**Copper-exporting P-type ATPase (copA) in Escherichia coli**

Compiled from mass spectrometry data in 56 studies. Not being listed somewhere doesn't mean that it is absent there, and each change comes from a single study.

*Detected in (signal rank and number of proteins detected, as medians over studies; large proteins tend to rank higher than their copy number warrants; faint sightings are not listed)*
- cultured cells (Escherichia coli with Eggerthella lenta)	no. 390 of 1300 (1 study)
- cultured cells	no. 610 of 1800 (45 studies, middle half 320 to 960)
- cultured cells (Escherichia coli with Escherichia phage hildybeyeler)	no. 940 of 2400 (1 study)
- biofilm	no. 1200 of 2100 (2 studies, 1100 to 1400)
- cultured cells (Escherichia coli with Escherichia virus T7)	no. 1700 of 2700 (1 study)

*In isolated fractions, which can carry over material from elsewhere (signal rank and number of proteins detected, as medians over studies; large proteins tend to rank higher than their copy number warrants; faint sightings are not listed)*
- cultured cells, protein aggregates	no. 34 of 2400 (1 study)
- cultured cells, membrane vesicles, gradient fraction 4	no. 96 of 2000 (1 study)
- cultured cells, membrane vesicles, gradient fraction 3	no. 100 of 1600 (1 study)
- cultured cells, membrane vesicles, gradient fraction 5	no. 120 of 2000 (1 study)
- cultured cells, membrane vesicles, gradient fraction 6	no. 150 of 2000 (1 study)
- cultured cells, membrane vesicles, gradient fraction 2	no. 100 of 760 (1 study)
- cultured cells, membranes	no. 170 of 1600 (2 studies, 130 to 210)
- cultured cells, soluble fraction	no. 200 of 2100 (1 study)
- cultured cells, Tris/Triton X-100-soluble fraction	no. 140 of 820 (1 study)
- cultured cells, membrane vesicles, gradient fraction 7	no. 220 of 2000 (1 study)
- cultured cells, insoluble fraction	no. 240 of 2100 (1 study)
- cultured cells, membrane vesicles, gradient fraction 11	no. 270 of 1900 (1 study)
- cultured cells, 40S particles	no. 220 of 1000 (1 study)
- cultured cells, 20S particles	no. 260 of 1100 (1 study)
- cultured cells, membrane vesicles, gradient fraction 8	no. 340 of 2000 (1 study)

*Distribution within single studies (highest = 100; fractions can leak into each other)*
- fractions of cultured cells: membrane vesicles, gradient fraction 4 100, membrane vesicles, gradient fraction 3 88, membrane vesicles, gradient fraction 5 79, membrane vesicles, gradient fraction 2 63, down to membrane vesicles 30
- fractions of cultured cells: Tris/Triton X-100-soluble fraction 100, Tris/SDS-soluble fraction 50

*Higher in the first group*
- periplasmic hGH production (Hbp signal peptide) vs empty vector — Escherichia coli W3110 Δrha cells carrying a rhamnose-inducible expression vector, grown in LB — quantified only in Hbp-hGH (n=3)
- early stationary phase vs exponential phase — Escherichia coli K-12 DH5α cells grown in M9LB medium — 2-fold (n=3)
- early stationary phase vs exponential phase — OOPS interphase (protein-RNA adducts) from UV-cross-linked Escherichia coli K-12 DH5α cells grown in M9LB medium — 1.9-fold (n=3)
- sdsR deletion vs wild type — Escherichia coli K-12 MG1655 cells grown in Gutnick minimal medium and nitrogen-starved for 24 h — 1.4-fold (n=3)
- nitroxoline-resistant mutant M7 vs wild type — Escherichia coli ATCC 25922 grown to early stationary phase in Mueller-Hinton broth — 1.5-fold (n=4)
- lon E240K suppressor vs rnpA49 parent, both at 30 C — Escherichia coli K-12 MG1655 cultures — 1.5-fold (n=2)
- 5x rnpA49 amplification vs rnpA49 parent, both at 30 C — Escherichia coli K-12 MG1655 cultures — 1.5-fold (n=2)
- tusA deletion vs wild type — Escherichia coli BW25113 cells grown anaerobically in LB with nitrate — 3.3-fold (n=3)
- mnmA deletion vs wild type — Escherichia coli BW25113 cells grown anaerobically in LB with nitrate — 1.9-fold (n=3)
- 2,2'-dipyridyl (iron chelation) vs no chelator, in tusA deletion — Escherichia coli BW25113 cells grown anaerobically in LB with nitrate — 1.8-fold (n=3)

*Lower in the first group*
- dnaKJ and lon deletion vs wild type — Escherichia coli MG1655 cells grown in LB — 1.8-fold (n=2)
- fur ryhB double deletion vs wild type, anaerobic growth — uropathogenic Escherichia coli CFT073 cells grown in MOPS glucose minimal medium — 1.7-fold (n=3)
- aerobic vs anaerobic growth, wild type — uropathogenic Escherichia coli CFT073 cells grown in MOPS glucose minimal medium — 2.7-fold (n=3)
- 90 min outgrowth vs stationary phase (0 min) — Escherichia coli K-12 cells growing in LB — 1.7-fold (n=2)
- nitroxoline-resistant mutant M10 vs wild type — Escherichia coli ATCC 25922 grown to early stationary phase in Mueller-Hinton broth — 2.3-fold (n=4)
- 0.95 mM glyphosate from start (chronic) vs vehicle control — Escherichia coli K-12 MG1655 cultures in minimal medium — 2.1-fold (n=3)
- corramycin (0.125x MIC) vs DMSO — Escherichia coli ATCC 25922 cells grown in LB to early stationary phase — 1.5-fold (n=4)
- evolved K4Me2 vs K4e parental strain, during mevalonate production — engineered formatotrophic Escherichia coli K4 strains carrying the mevalonate pathway plasmid — 6.4-fold (n=4)
- K4M* strain vs K4e parental strain — engineered formatotrophic Escherichia coli K4 strains — 2.6-fold (n=3)
- evolved K4Me1 vs K4e parental strain — engineered formatotrophic Escherichia coli K4 strains — 4.6-fold (n=3)
- evolved K4Me2 vs K4e parental strain — engineered formatotrophic Escherichia coli K4 strains — 3.1-fold (n=3)
- glucose plus casamino acids vs glucose only, wild type — Escherichia coli BW25113 cells grown in M9 minimal medium — 2.1-fold (n=3)
- glucose plus casamino acids vs glucose only, argR deletion — Escherichia coli BW25113 cells grown in M9 minimal medium — 1.8-fold (n=3)
- glucose plus casamino acids vs glucose only, strain LY177 — Escherichia coli cells grown in M9 minimal medium — 2.3-fold (n=3)
- Resc4 expression vs natural metC expression — soluble fraction of E. coli delta metC cells grown in minimal medium to stationary phase — 2-fold (n=3)

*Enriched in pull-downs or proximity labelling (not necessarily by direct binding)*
- Resc4 pull-down vs column without bait — soluble lysate of Escherichia coli on Ni-NTA columns — quantified only in Resc4 bait (n=2)
- DXPS-ABP 1 adduct pull-down vs biotin control — pull-downs from Escherichia coli MG1655 lysate with immobilized DXPS-ABP 1 adducts — 2.5-fold (n=3, technical repeats)